**Glycine max Pyruvate dehydrogenase E1 component subunit alpha (LOC100793091) [I1KHP5]**

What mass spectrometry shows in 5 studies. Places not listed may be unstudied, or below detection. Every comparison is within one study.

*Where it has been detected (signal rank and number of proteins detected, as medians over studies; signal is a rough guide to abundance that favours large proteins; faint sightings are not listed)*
- root	no. 1200 of 5500 (1 study)
- alternative protein food	no. 1600 of 4300 (1 study)
- radicle	no. 1300 of 3100 (1 study)
- leaf	no. 3100 of 4500 (2 studies, 1300 to 5000)